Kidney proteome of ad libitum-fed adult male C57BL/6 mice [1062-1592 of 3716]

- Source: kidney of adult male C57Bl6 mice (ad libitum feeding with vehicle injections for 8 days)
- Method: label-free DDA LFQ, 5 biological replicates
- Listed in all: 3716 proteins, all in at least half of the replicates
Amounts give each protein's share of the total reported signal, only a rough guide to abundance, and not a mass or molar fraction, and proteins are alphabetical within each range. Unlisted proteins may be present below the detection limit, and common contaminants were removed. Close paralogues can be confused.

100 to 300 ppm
ATP-binding cassette sub-family E member 1 (Abce1); Acyl-coenzyme A thioesterase 13 (Acot13); Alpha-centractin (Actr1a); Adenylosuccinate synthetase isozyme 2 (Adss2); Aminoacyl tRNA synthase complex-interacting multifunctional protein 1 (Aimp1); Annexin A3 (Anxa3); AP-1 complex subunit mu-1 (Ap1m1); Adipocyte plasma membrane-associated protein (Apmap); Beta-2-glycoprotein 1 (Apoh); ADP-ribosylation factor-like protein 8A (Arl8a); Arylsulfatase B (Arsb); Bisphosphoglycerate mutase (Bpgm); Caprin-1 (Caprin1); Calpastatin (Cast); CD2-associated protein (Cd2ap); MICOS complex subunit Mic25 (Chchd6); Clusterin (Clu); UMP-CMP kinase 2, mitochondrial (Cmpk2); Coronin-7 (Coro7); Small ribosomal subunit protein mS29 (Dap3); Desmin (Des); Diacylglycerol kinase zeta (Dgkz); DnaJ homolog subfamily C member 12 (Dnajc12); Dynein light chain 2, cytoplasmic (Dynll2); Ethylmalonyl-CoA decarboxylase (Echdc1).
Eukaryotic translation initiation factor 2 subunit 1 (Eif2s1); Eukaryotic translation initiation factor 3 subunit E (Eif3e); Eukaryotic translation initiation factor 3 subunit F (Eif3f); Eukaryotic translation initiation factor 3 subunit H (Eif3h); Eukaryotic translation initiation factor 4H (Eif4h); Band 4.1-like protein 1 (Epb41l1); Protein FAM162A (Fam162a); Flavin-containing monooxygenase 5 (Fmo5); Trifunctional purine biosynthetic protein adenosine-3 (Gart); 1,4-alpha-glucan-branching enzyme (Gbe1); Stalled ribosome sensor GCN1 (Gcn1); GTPase IMAP family member 4 (Gimap4); Glutaredoxin-related protein 5, mitochondrial (Glrx5); Glycerate kinase (Glyctk); GMP synthase [glutamine-hydrolyzing] (Gmps); Glutathione S-transferase A4 (Gsta4); Glutathione S-transferase omega-1 (Gsto1); 2-hydroxyacyl-CoA lyase 1 (Hacl1); High mobility group nucleosome-binding domain-containing protein 5 (Hmgn5); Hypoxanthine-guanine phosphoribosyltransferase (Hprt1); Inositol monophosphatase 1 (Impa1); Ras GTPase-activating-like protein IQGAP2 (Iqgap2); Isochorismatase domain-containing protein 1 (Isoc1); Integrin beta-1 (Itgb1); Lysine--tRNA ligase (Kars1).
Kinesin light chain 4 (Klc4); Keratin, type II cytoskeletal 8 (Krt8); Plastin-2 (Lcp1); Vesicular integral-membrane protein VIP36 (Lman2); Cation-dependent mannose-6-phosphate receptor (M6pr); Dual specificity mitogen-activated protein kinase kinase 2 (Map2k2); Mitochondrial antiviral-signaling protein (Mavs); NADP-dependent malic enzyme, mitochondrial (Me3); Methionine aminopeptidase 2 (Metap2); Cytochrome c oxidase subunit 1 (Mtco1); Metaxin-1 (Mtx1); Major vault protein (Mvp); Napsin-A (Napsa); Neutral cholesterol ester hydrolase 1 (Nceh1); BOS complex subunit NOMO1 (Nomo1); N-acetylneuraminate lyase (Npl); Obg-like ATPase 1 (Ola1); PALM2-AKAP2 fusion protein (Pakap); Protein PALS2 (Pals2); PRKC apoptosis WT1 regulator protein (Pawr); Protein-L-isoaspartate(D-aspartate) O-methyltransferase (Pcmt1); [Pyruvate dehydrogenase (acetyl-transferring)] kinase isozyme 2, mitochondrial (Pdk2); PDZK1-interacting protein 1 (Pdzk1ip1); ATP-dependent 6-phosphofructokinase, liver type (Pfkl); ATP-dependent 6-phosphofructokinase, muscle type (Pfkm).
ATP-dependent 6-phosphofructokinase, platelet type (Pfkp); Protein-glucosylgalactosylhydroxylysine glucosidase (Pgghg); Phytanoyl-CoA dioxygenase, peroxisomal (Phyh); Phosphatidylinositol 5-phosphate 4-kinase type-2 gamma (Pip4k2c); Perilipin-3 (Plin3); Mitochondrial-processing peptidase subunit beta (Pmpcb); Pre-mRNA-processing factor 19 (Prpf19); Proteasome subunit alpha type-4 (Psma4); Proteasome subunit beta type-2 (Psmb2); Proteasome subunit beta type-3 (Psmb3); Proteasome subunit beta type-7 (Psmb7); 26S proteasome regulatory subunit 4 (Psmc1); 26S proteasome non-ATPase regulatory subunit 5 (Psmd5); 26S proteasome non-ATPase regulatory subunit 7 (Psmd7); Paxillin (Pxn); Pyrroline-5-carboxylate reductase 3 (Pycr3); Ras-related protein Rab-1B (Rab1b); Arginine--tRNA ligase, cytoplasmic (Rars1); Serine hydrolase RBBP9 (Rbbp9); RNA-binding protein 25 (Rbm25); RNA-binding protein 3 (Rbm3); Aminopeptidase B (Rnpep); Large ribosomal subunit protein uL16 (Rpl10/Rpl10l); Large ribosomal subunit protein eL31 (Rpl31); Large ribosomal subunit protein eL32 (Rpl32).
Large ribosomal subunit protein eL33 (Rpl35a); Large ribosomal subunit protein P1 (Rplp1); Small ribosomal subunit protein eS19 (Rps19); Small ribosomal subunit protein uS4 (Rps9); RNA transcription, translation and transport factor protein (RTRAF); Phosphatidylinositol-3-phosphatase SAC1 (Sacm1l); Sterile alpha motif domain-containing protein 9-like (Samd9l); Small COPII coat GTPase SAR1B (Sar1b); Protein SEC13 homolog (Sec13); Protein transport protein Sec23A (Sec23a); Splicing factor 3B subunit 1 (Sf3b1); Solute carrier family 23 member 1 (Slc23a1); Mitochondrial ornithine transporter 1 (Slc25a15); Band 3 anion transport protein (Slc4a1); Small nuclear ribonucleoprotein Sm D2 (Snrpd2); Sorting nexin-9 (Snx9); Spectrin alpha chain, erythrocytic 1 (Spta1); Sorcin (Sri); Serine/arginine-rich splicing factor 2 (Srsf2); Serine-threonine kinase receptor-associated protein (Strap); Transcription factor A, mitochondrial (Tfam); Mitochondrial import inner membrane translocase subunit Tim10 (Timm10); Mitochondrial import inner membrane translocase subunit Tim8 A (Timm8a1); Thiol S-methyltransferase TMT1B (Tmt1b); Mitochondrial import receptor subunit TOM70 (Tomm70).
Elongation factor Ts, mitochondrial (Tsfm); Vesicle-associated membrane protein-associated protein B (Vapb); Villin-like protein (Vill); Vacuolar protein sorting-associated protein 26A (Vps26a).

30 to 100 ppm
Arylacetamide deacetylase (Aadac); Alanyl-tRNA editing protein Aarsd1 (Aarsd1); Iron-sulfur clusters transporter ABCB7, mitochondrial (Abcb7); Mitochondrial potassium channel ATP-binding subunit (Abcb8); ATP-binding cassette sub-family C member 2 (Abcc2); Actin-binding LIM protein 1 (Ablim1); Costars family protein ABRACL (Abracl); Apoptotic chromatin condensation inducer in the nucleus (Acin1).
Acyl-coenzyme A thioesterase 8 (Acot8); Medium-chain acyl-CoA ligase ACSF2, mitochondrial (Acsf2); Beta-centractin (Actr1b); Afadin (Afdn); AFG1-like ATPase (Afg1l); Acylglycerol kinase, mitochondrial (Agk); Activator of 90 kDa heat shock protein ATPase homolog 1 (Ahsa1); Allograft inflammatory factor 1-like (Aif1l).
Aminoacyl tRNA synthase complex-interacting multifunctional protein 2 (Aimp2); Aldose reductase-related protein 2 (Akr1b8); Aldo-keto reductase family 1 member C13 (Akr1c13); Aldehyde dehydrogenase family 16 member A1 (Aldh16a1); Aldehyde dehydrogenase, cytosolic 1 (Aldh1a7); N-acetylglucosamine-6-phosphate deacetylase (Amdhd2); Rabankyrin-5 (Ankfy1); Ankyrin repeat and SAM domain-containing protein 4B (Anks4b).
Annexin A1 (Anxa1); AP-2 complex subunit alpha-1 (Ap2a1); AP-3 complex subunit beta-1 (Ap3b1); AP-3 complex subunit delta-1 (Ap3d1); DNA repair nuclease/redox regulator APEX1 (Apex1); Apoptosis inhibitor 5 (Api5); Apolipoprotein E (Apoe); Adenine phosphoribosyltransferase (Aprt).
Aquaporin-1 (Aqp1); ADP-ribosylation factor 4 (Arf4); ADP-ribosylation factor 6 (Arf6); Armadillo repeat-containing protein 1 (Armc1); Actin-related protein 2/3 complex subunit 5 (Arpc5); Acid ceramidase (Asah1); Atlastin-3 (Atl3); ATP synthase F(1) complex subunit epsilon, mitochondrial (Atp5f1e).
Beta-2-microglobulin (B2m); Basal cell adhesion molecule (Bcam); Bcl-2-like protein 13 (Bcl2l13); Transcription factor BTF3 homolog 4 (Btf3l4); Carbonic anhydrase 5B, mitochondrial (Ca5b); Calcium-binding protein 39 (Cab39); Calcyclin-binding protein (Cacybp); Calpain small subunit 1 (Capns1).
F-actin-capping protein subunit alpha-1 (Capza1); Caveolae-associated protein 1 (Cavin1); Caveolae-associated protein 2 (Cavin2); Cell division cycle and apoptosis regulator protein 1 (Ccar1); Hsp90 co-chaperone Cdc37 (Cdc37); Serine/threonine-protein kinase MRCK beta (Cdc42bpb); Protein CDV3 (Cdv3); Centromere protein V (Cenpv).
Complement factor B (Cfb); Cofilin-2 (Cfl2); Chitinase-like protein 3 (Chil3); Charged multivesicular body protein 4b (Chmp4b); Anamorsin (Ciapin1); Mitochondrial disaggregase (Clpb); ATP-dependent Clp protease proteolytic subunit, mitochondrial (Clpp); Cytochrome c oxidase assembly factor 7 (Coa7).
Collagen alpha-2(VI) chain (Col6a2); Coatomer subunit epsilon (Cope); COP9 signalosome complex subunit 2 (Cops2); COP9 signalosome complex subunit 4 (Cops4); COP9 signalosome complex subunit 6 (Cops6); 2-methoxy-6-polyprenyl-1,4-benzoquinol methylase, mitochondrial (Coq5); Heme A synthase COX15 (Cox15); Cytochrome c oxidase assembly protein COX20, mitochondrial (Cox20).
Carboxypeptidase B2 (Cpb2); Copine-3 (Cpne3); Carboxypeptidase Q (Cpq); Cysteine-rich protein 1 (Crip1); Adapter molecule crk (Crk); Cold shock domain-containing protein E1 (Csde1); Casein kinase II subunit alpha (Csnk2a1); C-terminal-binding protein 1 (Ctbp1).
Procathepsin L (Ctsl); Cytochrome P450 2E1 (Cyp2e1); Lanosterol 14-alpha demethylase (Cyp51a1); Decorin (Dcn); m7GpppX diphosphatase (Dcps); Dynactin subunit 4 (Dctn4); Putative hydrolase DDAH2 (Ddah2); Protein DDI1 homolog 2 (Ddi2).
Probable ATP-dependent RNA helicase DDX17 (Ddx17); Probable ATP-dependent RNA helicase DDX6 (Ddx6); Dihydroorotate dehydrogenase (quinone), mitochondrial (Dhodh); ATP-dependent RNA helicase DHX15 (Dhx15); DnaJ homolog subfamily B member 11 (Dnajb11); DnaJ homolog subfamily C member 3 (Dnajc3); Dipeptidyl peptidase 3 (Dpp3); Dynein light chain roadblock-type 1 (Dynlrb1).
116 kDa U5 small nuclear ribonucleoprotein component (Eftud2); Eukaryotic translation initiation factor 2A (Eif2a); Eukaryotic translation initiation factor 3 subunit G (Eif3g); Eukaryotic initiation factor 4A-III (Eif4a3); Eukaryotic translation initiation factor 4E (Eif4e); Eukaryotic translation initiation factor 4 gamma 2 (Eif4g2); Eukaryotic translation initiation factor 5B (Eif5b); Eukaryotic translation initiation factor 6 (Eif6).
Elongin-C (Eloc); Echinoderm microtubule-associated protein-like 2 (Eml2); Band 4.1-like protein 2 (Epb41l2); Epoxide hydrolase 1 (Ephx1); Enhancer of rudimentary homolog (Erh); Endoplasmic reticulum resident protein 29 (Erp29); Eukaryotic peptide chain release factor subunit 1 (Etf1); Prothrombin (F2).
NADPH:adrenodoxin oxidoreductase, mitochondrial (Fdxr); Bis(5'-adenosyl)-triphosphatase (Fhit); Peptidyl-prolyl cis-trans isomerase FKBP5 (Fkbp5); Glutamate carboxypeptidase 2 (Folh1); Far upstream element-binding protein 1 (Fubp1); RNA-binding protein FUS (Fus); Glucose-6-phosphatase catalytic subunit 1 (G6pc1); Glucose-6-phosphate 1-dehydrogenase X (G6pdx).
N-acetylgalactosamine kinase (Galk2); N-acetylgalactosamine-6-sulfatase (Galns); Guanidinoacetate N-methyltransferase (Gamt); Glycine--tRNA ligase (Gars1); Glycine cleavage system H protein, mitochondrial (Gcsh); ATPase GET3 (Get3); FAD-linked sulfhydryl oxidase ALR (Gfer); Ribosome-releasing factor 2, mitochondrial (Gfm2).
Beta-galactosidase (Glb1); Glyoxalase domain-containing protein 5 (Glod5); Glutaredoxin-1 (Glrx); Glia maturation factor beta (Gmfb); Guanine nucleotide-binding protein G(i) subunit alpha-3 (Gnai3); Guanine nucleotide-binding protein G(s) subunit alpha isoforms XLas (Gnas); Golgin subfamily A member 4 (Golga4); Glycerol-3-phosphate dehydrogenase 1-like protein (Gpd1l).
Neuronal membrane glycoprotein M6-a (Gpm6a); COP9 signalosome complex subunit 1 (Gps1); General transcription factor 3C polypeptide 4 (Gtf3c4); Histone H3.2 (H3c2); GDH/6PGL endoplasmic bifunctional protein (H6pd); Histidine--tRNA ligase, cytoplasmic (Hars1); Haloacid dehalogenase-like hydrolase domain-containing protein 3 (Hdhd3); Beta-hexosaminidase subunit beta (Hexb).
Huntingtin-interacting protein 1-related protein (Hip1r); Non-histone chromosomal protein HMG-17 (Hmgn2); Heterogeneous nuclear ribonucleoprotein H2 (Hnrnph2); Heterogeneous nuclear ribonucleoprotein L-like (Hnrnpll); 4-hydroxyphenylpyruvate dioxygenase (Hpd); Histidine-rich glycoprotein (Hrg); 11-beta-hydroxysteroid dehydrogenase type 2 (Hsd11b2); 3 beta-hydroxysteroid dehydrogenase/Delta 5-->4-isomerase type 3 (Hsd3b3/Hsd3b6).
Heat shock 70 kDa protein 12A (Hspa12a); Heat shock 70 kDa protein 4L (Hspa4l); Heat shock protein beta-1 (Hspb1); Huntingtin (Htt); E3 ubiquitin-protein ligase HUWE1 (Huwe1); Isopentenyl-diphosphate Delta-isomerase 1 (Idi1); Cation-independent mannose-6-phosphate receptor (Igf2r); Insulin-like growth factor-binding protein 7 (Igfbp7).
Interleukin-1 receptor-associated kinase 4 (Irak4); Iron-sulfur cluster assembly enzyme ISCU (Iscu); Inter alpha-trypsin inhibitor, heavy chain 4 (Itih4); Inosine triphosphate pyrophosphatase (Itpa); Inositol 1,4,5-trisphosphate-gated calcium channel ITPR1 (Itpr1); KH domain-containing, RNA-binding, signal transduction-associated protein 1 (Khdrbs1); Kinesin-like protein KIF1B (Kif1b); Kallikrein-1 (Klk1).
Trans-L-3-hydroxyproline dehydratase (L3hypdh); Laminin subunit gamma-1 (Lamc1); Lysosome-associated membrane glycoprotein 1 (Lamp1); Leucine--tRNA ligase, cytoplasmic (Lars1); Probable leucine--tRNA ligase, mitochondrial (Lars2); LIM and senescent cell antigen-like-containing domain protein 1 (Lims1); LLGL scribble cell polarity complex component 2 (Llgl2); Protein ERGIC-53 (Lman1).
Lumican (Lum); Acyl-protein thioesterase 2 (Lypla2); LYR motif-containing protein 4 (Lyrm4); Mesencephalic astrocyte-derived neurotrophic factor (Manf); Microtubule-associated protein 4 (Map4); Mitogen-activated protein kinase 1 (Mapk1); Microtubule-associated protein RP/EB family member 1 (Mapre1); Myristoylated alanine-rich C-kinase substrate (Marcks).
Methionine--tRNA ligase, cytoplasmic (Mars1); Methionine adenosyltransferase 2 subunit beta (Mat2b); Methylmalonyl-CoA epimerase, mitochondrial (Mcee); Mitochondrial calcium uniporter regulator 1 (Mcur1); Glutathione S-transferase 3, mitochondrial (Mgst3); MICOS complex subunit MIC13 (Micos13); Protein MIX23 (Mix23); Mannose-6-phosphate isomerase (Mpi).
Myosin phosphatase Rho-interacting protein (Mprip); Methylthioribose-1-phosphate isomerase (Mri1); Large ribosomal subunit protein mL37 (Mrpl37); Large ribosomal subunit protein mL43 (Mrpl43); Small ribosomal subunit protein mS22 (Mrps22); S-methyl-5'-thioadenosine phosphorylase (Mtap); ATP synthase F(0) complex subunit 8 (Mtatp8); Exosome RNA helicase MTR4 (Mtrex).
MYG1 exonuclease (Myg1); Myosin light chain 1/3, skeletal muscle isoform (Myl1/Myl3); Myosin regulatory light chain 12B (Myl12b); Unconventional myosin-Id (Myo1d); Unconventional myosin-Vb (Myo5b); Unconventional myosin-VIIb (Myo7b); NEDD8-activating enzyme E1 regulatory subunit (Nae1); Nicotinate phosphoribosyltransferase (Naprt).
Asparagine--tRNA ligase, cytoplasmic (Nars1); NADH dehydrogenase [ubiquinone] 1 alpha subcomplex subunit 3 (Ndufa3); NADH dehydrogenase [ubiquinone] 1 alpha subcomplex assembly factor 2 (Ndufaf2); E3 ubiquitin-protein ligase NEDD4 (Nedd4); Sialidase-1 (Neu1); Nucleoside diphosphate kinase 3 (Nme3); Glycylpeptide N-tetradecanoyltransferase 1 (Nmt1); NPC intracellular cholesterol transporter 2 (Npc2).
Probable aminopeptidase NPEPL1 (Npepl1); Sterol-4-alpha-carboxylate 3-dehydrogenase, decarboxylating (Nsdhl); Nuclear migration protein nudC (Nudc); OCIA domain-containing protein 1 (Ociad1); Oxysterol-binding protein 1 (Osbp); Oxysterol-binding protein-related protein 3 (Osbpl3); Oxidoreductase NAD-binding domain-containing protein 1 (Oxnad1); 3-oxoacyl-[acyl-carrier-protein] synthase, mitochondrial (Oxsm).
Serine/threonine-protein kinase OSR1 (Oxsr1); Ig kappa chain V-VI region J539 (P01679); Platelet-activating factor acetylhydrolase IB subunit alpha2 (Pafah1b2); Platelet-activating factor acetylhydrolase 2, cytoplasmic (Pafah2); Serine/threonine-protein kinase PAK 2 (Pak2); Alpha-parvin (Parva); Phenazine biosynthesis-like domain-containing protein 2 (Pbld2); PEST proteolytic signal-containing nuclear protein (Pcnp).
Prenylcysteine oxidase 1 (Pcyox1); Ethanolamine-phosphate cytidylyltransferase (Pcyt2); Pyridoxal-dependent decarboxylase domain-containing protein 1 (Pdxdc1); Xaa-Pro dipeptidase (Pepd); Peroxisomal membrane protein PEX14 (Pex14); Peroxisomal biogenesis factor 19 (Pex19); Phosphoribosylformylglycinamidine synthase (Pfas); Membrane-associated progesterone receptor component 1 (Pgrmc1).
14 kDa phosphohistidine phosphatase (Phpt1); Pyruvate kinase PKLR (Pklr); Plakophilin-4 (Pkp4); Pleckstrin homology domain-containing family A member 7 (Plekha7); Plasmalemma vesicle-associated protein (Plvap); Plexin-B2 (Plxnb2); N-fatty-acyl-amino acid synthase/hydrolase PM20D1 (Pm20d1); Phosphomannomutase 2 (Pmm2).
Pyridoxine-5'-phosphate oxidase (Pnpo); Polyribonucleotide nucleotidyltransferase 1, mitochondrial (Pnpt1); Podocalyxin (Podxl); DNA-directed RNA polymerase II subunit RPB2 (Polr2b); Phosphopantothenate--cysteine ligase (Ppcs); Peptidyl-prolyl cis-trans isomerase D (Ppid); Peptidyl-prolyl cis-trans isomerase F, mitochondrial (Ppif); Periplakin (Ppl).
Protein phosphatase 1A (Ppm1a); Protein phosphatase 1 regulatory subunit 12A (Ppp1r12a); Serine/threonine-protein phosphatase 5 (Ppp5c); Prolyl endopeptidase (Prep); cAMP-dependent protein kinase type II-alpha regulatory subunit (Prkar2a); Pre-mRNA-processing-splicing factor 8 (Prpf8); Ribose-phosphate pyrophosphokinase 2 (Prps2); Peroxiredoxin-like 2A (Prxl2a).
Proteasome subunit beta type-4 (Psmb4); 26S proteasome non-ATPase regulatory subunit 12 (Psmd12); 26S proteasome non-ATPase regulatory subunit 14 (Psmd14); 26S proteasome non-ATPase regulatory subunit 4 (Psmd4); 26S proteasome non-ATPase regulatory subunit 9 (Psmd9); Proteasome activator complex subunit 2 (Psme2); Polypyrimidine tract-binding protein 3 (Ptbp3); Serine/threonine-protein phosphatase 2A activator (Ptpa).
Tyrosine-protein phosphatase non-receptor type 11 (Ptpn11); Receptor-type tyrosine-protein phosphatase zeta (Ptprz1); Transcriptional activator protein Pur-alpha (Pura); Transcriptional regulator protein Pur-beta (Purb); Glycogen phosphorylase, liver form (Pygl); Pyridine nucleotide-disulfide oxidoreductase domain-containing protein 2 (Pyroxd2); Rab11 family-interacting protein 5 (Rab11fip5); Ras-related protein Rab-6A (Rab6a).
Geranylgeranyl transferase type-2 subunit alpha (Rabggta); UV excision repair protein RAD23 homolog B (Rad23b); Ankycorbin (Rai14); Ran-specific GTPase-activating protein (Ranbp1); Probable arginine--tRNA ligase, mitochondrial (Rars2); RNA-binding protein 14 (Rbm14); RNA-binding motif protein, X chromosome (Rbmx); N-acylglucosamine 2-epimerase (Renbp).
Mitochondrial Rho GTPase 1 (Rhot1); Mitochondrial Rho GTPase 2 (Rhot2); Regulator of microtubule dynamics protein 1 (Rmdn1); Regulator of microtubule dynamics protein 3 (Rmdn3); Large ribosomal subunit protein eL18 (Rpl18); Large ribosomal subunit protein eL20 (Rpl18a); Large ribosomal subunit protein eL22 (Rpl22); Large ribosomal subunit protein uL24 (Rpl26).
Large ribosomal subunit protein uL15 (Rpl27a); Large ribosomal subunit protein eL28 (Rpl28); Large ribosomal subunit protein eL43 (Rpl37a); Large ribosomal subunit protein eL38 (Rpl38); Large ribosomal subunit protein uL30 (Rpl7); Small ribosomal subunit protein uS15 (Rps13); Small ribosomal subunit protein uS9 (Rps16); Small ribosomal subunit protein eS21 (Rps21).
Small ribosomal subunit protein uS12 (Rps23); Small ribosomal subunit protein eS25 (Rps25); Small ribosomal subunit protein uS7 (Rps5); Reticulon-4 (Rtn4); RuvB-like 1 (Ruvbl1); Scaffold attachment factor B1 (Safb); Sec1 family domain-containing protein 1 (Scfd1); Secernin-3 (Scrn3).
Succinate dehydrogenase cytochrome b560 subunit, mitochondrial (Sdhc); Protein transport protein Sec23B (Sec23b); Protein transport protein Sec24A (Sec24a); O-phosphoseryl-tRNA(Sec) selenium transferase (Sepsecs); Serine hydrolase-like protein (Serhl); Leukocyte elastase inhibitor A (Serpinb1a); Splicing factor 3B subunit 3 (Sf3b3); 14-3-3 protein sigma (Sfn).
Sideroflexin-2 (Sfxn2); Serine/threonine-protein kinase Sgk2 (Sgk2); Adapter Sh3bgrl (Sh3bgrl); SH3 domain-binding glutamic acid-rich-like protein 3 (Sh3bgrl3); SH3 and multiple ankyrin repeat domains protein 3 (Shank3); Solute carrier family 12 member 3 (Slc12a3); Mitochondrial carnitine/acylcarnitine carrier protein (Slc25a20); Mitochondrial 2-oxodicarboxylate carrier (Slc25a21).
Mitochondrial coenzyme A transporter SLC25A42 (Slc25a42); Multidrug and toxin extrusion protein 1 (Slc47a1); Solute carrier family 22 member 18 (Slc67a1); STE20-like serine/threonine-protein kinase (Slk); Structural maintenance of chromosomes protein 3 (Smc3); Synaptosomal-associated protein 23 (Snap23); U1 small nuclear ribonucleoprotein 70 kDa (Snrnp70); Small nuclear ribonucleoprotein Sm D1 (Snrpd1).
Sorting nexin-27 (Snx27); Sorting nexin-4 (Snx4); Sorting nexin-5 (Snx5); Sorting nexin-7 (Snx7); Sorbin and SH3 domain-containing protein 1 (Sorbs1); Sorbin and SH3 domain-containing protein 2 (Sorbs2); C-Jun-amino-terminal kinase-interacting protein 4 (Spag9); Serine protease inhibitor Kazal-type 1 (Spink1).
Signal recognition particle subunit SRP68 (Srp68); Serrate RNA effector molecule homolog (Srrt); Serine/arginine-rich splicing factor 3 (Srsf3); Serine/arginine-rich splicing factor 6 (Srsf6); START domain-containing protein 10 (Stard10); Serine/threonine-protein kinase 24 (Stk24); Stomatin-like protein 2, mitochondrial (Stoml2); Syntaxin-7 (Stx7).
Protein SGT1 homolog (Sugt1); Small ubiquitin-related modifier 2 (Sumo2); Synapse-associated protein 1 (Syap1); Heterogeneous nuclear ribonucleoprotein Q (Syncrip); Nesprin-2 (Syne2); Synaptophysin-like protein 1 (Sypl1); Translational activator of cytochrome c oxidase 1 (Taco1); Threonine--tRNA ligase 1, cytoplasmic (Tars1).
Tubulin-folding cofactor B (Tbcb); Very-long-chain enoyl-CoA reductase (Tecr); Tubulointerstitial nephritis antigen-like (Tinagl1); Transmembrane 9 superfamily member 3 (Tm9sf3); Transmembrane emp24 domain-containing protein 10 (Tmed10); Transmembrane emp24 domain-containing protein 2 (Tmed2); Transmembrane emp24 domain-containing protein 4 (Tmed4); Tropomodulin-3 (Tmod3).
Lamina-associated polypeptide 2, isoforms alpha/zeta (Tmpo); Thymosin beta-4 (Tmsb4x); Tumor necrosis factor alpha-induced protein 8 (Tnfaip8); Tumor protein D52 (Tpd52); Tumor protein D54 (Tpd52l2); Tropomyosin beta chain (Tpm2); Transcription intermediary factor 1-beta (Trim28); Translin (Tsn).
Tetratricopeptide repeat protein 36 (Ttc36); Tubulin alpha-1A chain (Tuba1a/Tuba3a); Thioredoxin, mitochondrial (Txn2); Thioredoxin domain-containing protein 5 (Txndc5); Thioredoxin reductase 2, mitochondrial (Txnrd2); Splicing factor U2AF 65 kDa subunit (U2af2); SUMO-activating enzyme subunit 2 (Uba2); Ubiquitin-conjugating enzyme E2 D2 (Ube2d2).
NEDD8-conjugating enzyme Ubc12 (Ube2m); Ubiquitin-conjugating enzyme E2 variant 1 (Ube2v1); Ubiquilin-1 (Ubqln1); E3 ubiquitin-protein ligase UBR4 (Ubr4); UBX domain-containing protein 1 (Ubxn1); UDP-glucose:glycoprotein glucosyltransferase 1 (Uggt1); UDP-glucuronosyltransferase 2B17 (Ugt2b17); Harmonin (Ush1c).
Ubiquitin carboxyl-terminal hydrolase 7 (Usp7); Ubiquitin carboxyl-terminal hydrolase 9X (Usp9x); Vesicle-associated membrane protein-associated protein A (Vapa); Synaptic vesicle membrane protein VAT-1 homolog (Vat1); Vacuolar protein sorting-associated protein 4B (Vps4b); Tryptophan--tRNA ligase, cytoplasmic (Wars1); WD repeat-containing protein 5 (Wdr5); Exportin-1 (Xpo1).
Tyrosine--tRNA ligase, cytoplasmic (Yars1); Zyxin (Zyx).